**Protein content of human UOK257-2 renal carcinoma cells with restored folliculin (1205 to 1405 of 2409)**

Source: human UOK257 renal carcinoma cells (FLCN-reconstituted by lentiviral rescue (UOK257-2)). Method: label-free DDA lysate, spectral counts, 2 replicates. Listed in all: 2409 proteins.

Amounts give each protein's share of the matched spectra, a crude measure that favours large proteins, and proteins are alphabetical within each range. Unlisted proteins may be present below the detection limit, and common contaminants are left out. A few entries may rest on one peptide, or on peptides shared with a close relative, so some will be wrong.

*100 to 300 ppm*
53
57
Actin-binding LIM protein 1 (ABLIM1)
Very long-chain specific acyl-CoA dehydrogenase, mitochondrial (ACADVL)
Disintegrin and metalloproteinase domain-containing protein 9 (ADAM9)
Adenylosuccinate lyase (ADSL)
Alkyldihydroxyacetonephosphate synthase, peroxisomal (AGPS)
Aflatoxin B1 aldehyde reductase member 2 (AKR7A2)
AP-1 complex subunit mu-1 (AP1M1)
Acylamino-acid-releasing enzyme (APEH)
Apoptosis inhibitor 5 (API5)
ADP-ribosylation factor-like protein 3 (ARL3)
ADP-ribosylation factor-like protein 6-interacting protein 1 (ARL6IP1)
Damage-control phosphatase ARMT1 (ARMT1)
Actin-related protein 2/3 complex subunit 5 (ARPC5)
Ubiquitin-like-conjugating enzyme ATG3 (ATG3)
Copper transport protein ATOX1 (ATOX1)
Calcium-transporting ATPase type 2C member 1 (ATP2C1)
V-type proton ATPase subunit C 1 (ATP6V1C1)
V-type proton ATPase subunit E 1 (ATP6V1E1)
V-type proton ATPase subunit G 1 (ATP6V1G1)
V-type proton ATPase subunit H (ATP6V1H)
Barrier-to-autointegration factor (BANF1)
BRCA2 and CDKN1A-interacting protein (BCCIP)
BH3-interacting domain death agonist (BID)
Flavin reductase (NADPH) (BLVRB)
BolA-like protein 2 (BOLA2)
3'(2'),5'-bisphosphate nucleotidase 1 (BPNT1)
Basigin (BSG)
eIF5-mimic protein 1 (BZW2)
Carbonic anhydrase 2 (CA2)
PAT complex subunit CCDC47 (CCDC47)
Translation initiation factor eIF2 assembly protein (CDC123)
Cofilin-2 (CFL2)
Probable cytosolic iron-sulfur protein assembly protein CIAO1 (CIAO1)
Cold-inducible RNA-binding protein (CIRBP)
Methylosome subunit pICln (CLNS1A)
Clustered mitochondria protein homolog (CLUH)
COP9 signalosome complex subunit 4 (COPS4)
Coronin-1B (CORO1B)
Oxygen-dependent coproporphyrinogen-III oxidase, mitochondrial (CPOX)
Serine/threonine-protein phosphatase CPPED1 (CPPED1)
Cartilage-associated protein (CRTAP)
Cystatin-B (CSTB)
Procathepsin L (CTSL)
Cullin-1 (CUL1)
Cullin-2 (CUL2)
Cytochrome b5 type B (CYB5B)
Cytochrome c (CYCS)
CYR61
DCN1-like protein 1 (DCUN1D1)
DDRGK domain-containing protein 1 (DDRGK1)
Probable ATP-dependent RNA helicase DDX27 (DDX27)
Probable ATP-dependent RNA helicase DDX46 (DDX46)
ATP-dependent DNA/RNA helicase DHX36 (DHX36)
H/ACA ribonucleoprotein complex subunit DKC1 (DKC1)
DnaJ homolog subfamily B member 11 (DNAJB11)
DNA (cytosine-5)-methyltransferase 1 (DNMT1)
5-hydroxymethyl-dUMP N-hydrolase (DNPH1)
Dynein light chain roadblock-type 1 (DYNLRB1/DYNLRB2)
Emerin (EMD)
Echinoderm microtubule-associated protein-like 4 (EML4)
Endoplasmic reticulum-Golgi intermediate compartment protein 3 (ERGIC3)
Constitutive coactivator of PPAR-gamma-like protein 1 (FAM120A)
FAM21C
Filamin-binding LIM protein 1 (FBLIM1)
Peptidyl-prolyl cis-trans isomerase FKBP10 (FKBP10)
Lysosomal alpha-glucosidase (GAA)
GBAS
GDNF family receptor alpha-1 (GFRA1)
GNAS
N-acetylglucosamine-6-sulfatase (GNS)
Glycerol-3-phosphate dehydrogenase, mitochondrial (GPD2)
Glyoxylate reductase/hydroxypyruvate reductase (GRHPR)
G-rich sequence factor 1 (GRSF1)
Glutathione synthetase (GSS)
Glutathione S-transferase kappa 1 (GSTK1)
HBS1-like protein (HBS1L)
HEAT repeat-containing protein 1 (HEATR1)
HIST2H3PS2
Heme oxygenase 1 (HMOX1)
Heterogeneous nuclear ribonucleoprotein H2 (HNRNPH2)
Heterogeneous nuclear ribonucleoprotein U-like protein 1 (HNRNPUL1)
Heat shock factor-binding protein 1 (HSBP1)
Putative heat shock protein HSP 90-beta 2 (HSP90AB2P)
Isocitrate dehydrogenase [NAD] subunit beta, mitochondrial (IDH3B)
Insulin-like growth factor 2 mRNA-binding protein 2 (IGF2BP2)
Integrin-linked kinase-associated serine/threonine phosphatase 2C (ILKAP)
IST1 homolog (IST1)
KIAA1524
KIAA1598
Laminin subunit beta-1 (LAMB1)
Laminin subunit gamma-1 (LAMC1)
Lysosome-associated membrane glycoprotein 1 (LAMP1)
LEPRE1
Protein ERGIC-53 (LMAN1)
U6 snRNA-associated Sm-like protein LSm6 (LSM6)
Cation-dependent mannose-6-phosphate receptor (M6PR)
MACF1
Protein mago nashi homolog 2 (MAGOHB)
Methylcrotonoyl-CoA carboxylase beta chain, mitochondrial (MCCC2)
Glutathione S-transferase 3, mitochondrial (MGST3)
Small ribosomal subunit protein uS2m (MRPS2)
DNA mismatch repair protein Msh6 (MSH6)
Metastasis-associated protein MTA2 (MTA2)
Mitochondrial carrier homolog 1 (MTCH1)
Protein LYRIC (MTDH)
Monofunctional C1-tetrahydrofolate synthase, mitochondrial (MTHFD1L)
Myosin light chain kinase, smooth muscle (MYLK)
N-alpha-acetyltransferase 15, NatA auxiliary subunit (NAA15)
Condensin complex subunit 3 (NCAPG)
Nck-associated protein 1 (NCKAP1)
Protein NDRG1 (NDRG1)
Acyl carrier protein, mitochondrial (NDUFAB1)
NADH dehydrogenase [ubiquinone] iron-sulfur protein 5 (NDUFS5)
NHL repeat-containing protein 2 (NHLRC2)
Notchless protein homolog 1 (NLE1)
Nucleoside diphosphate kinase A (NME1)
NudC domain-containing protein 1 (NUDCD1)
Nuclear pore complex protein Nup107 (NUP107)
Nuclear pore complex protein Nup160 (NUP160)
Nuclear transport factor 2 (NUTF2)
Protein kinase C and casein kinase substrate in neurons protein 2 (PACSIN2)
Platelet-activating factor acetylhydrolase IB subunit alpha1 (PAFAH1B3)
Polyadenylate-binding protein-interacting protein 1 (PAIP1)
PRKC apoptosis WT1 regulator protein (PAWR)
Pyruvate dehydrogenase E1 component subunit beta, mitochondrial (PDHB)
ATP-dependent 6-phosphofructokinase, liver type (PFKL)
Serine/threonine-protein phosphatase PGAM5, mitochondrial (PGAM5)
Phosphoglucomutase-1 (PGM1)
Peptidyl-prolyl cis-trans isomerase NIMA-interacting 4 (PIN4)
1-phosphatidylinositol 4,5-bisphosphate phosphodiesterase beta-4 (PLCB4)
Phosphomannomutase 2 (PMM2)
Polyribonucleotide nucleotidyltransferase 1, mitochondrial (PNPT1)
DNA-directed RNA polymerases I, II, and III subunit RPABC3 (POLR2H)
cAMP-dependent protein kinase type II-alpha regulatory subunit (PRKAR2A)
Protein kinase C alpha type (PRKCA)
Proteasome subunit beta type-7 (PSMB7)
26S proteasome non-ATPase regulatory subunit 10 (PSMD10)
26S proteasome non-ATPase regulatory subunit 6 (PSMD6)
26S proteasome non-ATPase regulatory subunit 7 (PSMD7)
Parathymosin (PTMS)
KH domain-containing RNA-binding protein QKI (QKI)
Ras-related protein Rab-13 (RAB13)
Rab3 GTPase-activating protein non-catalytic subunit (RAB3GAP2)
Ras-related protein Rab-8A (RAB8A)
RNA-binding protein with multiple splicing (RBPMS)
E3 ubiquitin-protein ligase RBX1 (RBX1)
Replication factor C subunit 2 (RFC2)
Replication factor C subunit 3 (RFC3)
Rho-associated protein kinase 2 (ROCK2)
Large ribosomal subunit protein eL36 (RPL36)
Rotatin (RTTN)
Protein S100-A13 (S100A13)
SUMO-activating enzyme subunit 1 (SAE1)
Spliceosome associated factor 3, U4/U6 recycling protein (SART3)
Protein transport protein Sec61 subunit alpha isoform 1 (SEC61A1/SEC61A2)
SH3 domain-binding glutamic acid-rich-like protein 3 (SH3BGRL3)
Mitochondrial 2-oxoglutarate/malate carrier protein (SLC25A11)
Solute carrier family 2, facilitated glucose transporter member 1 (SLC2A1)
STE20-like serine/threonine-protein kinase (SLK)
Synaptosomal-associated protein 29 (SNAP29)
U2 small nuclear ribonucleoprotein B'' (SNRPB2)
Protein SON (SON)
SPG20
Signal recognition particle 9 kDa protein (SRP9)
Translocon-associated protein subunit delta (SSR4)
Signal transducer and activator of transcription 3 (STAT3)
Activated RNA polymerase II transcriptional coactivator p15 (SUB1)
Succinate--CoA ligase [ADP-forming] subunit beta, mitochondrial (SUCLA2)
Succinate--CoA ligase [ADP/GDP-forming] subunit alpha, mitochondrial (SUCLG1)
Surfeit locus protein 4 (SURF4)
Synemin (SYNM)
TATA-binding protein-associated factor 2N (TAF15)
Tubulin-specific chaperone D (TBCD)
Tight junction protein 2 (TJP2)
Transmembrane emp24 domain-containing protein 9 (TMED9)
Transportin-3 (TNPO3)
TP53-binding protein 1 (TP53BP1)
Tripartite motif-containing protein 16 (TRIM16/TRIM16L)
E3 ubiquitin-protein ligase TRIP12 (TRIP12)
Pachytene checkpoint protein 2 homolog (TRIP13)
Translin-associated protein X (TSNAX)
TSTA3
Tubulin beta-8 chain (TUBB8)
SUMO-activating enzyme subunit 2 (UBA2)
NEDD8-conjugating enzyme Ubc12 (UBE2M)
E3 ubiquitin-protein ligase UBR4 (UBR4)
Nucleolar transcription factor 1 (UBTF)
UBX domain-containing protein 4 (UBXN4)
UFD1L
UDP-glucuronosyltransferase 1A6 (UGT1A6)
Uridine phosphorylase 1 (UPP1)
Cytochrome b-c1 complex subunit 8 (UQCRQ)
Versican core protein (VCAN)
Pre-mRNA-splicing regulator WTAP (WTAP)
Exportin-7 (XPO7)
YTH domain-containing family protein 2 (YTHDF2)
CAAX prenyl protease 1 homolog (ZMPSTE24)
BUB3-interacting and GLEBS motif-containing protein ZNF207 (ZNF207)
Outer kinetochore KNL1 complex subunit ZWINT (ZWINT)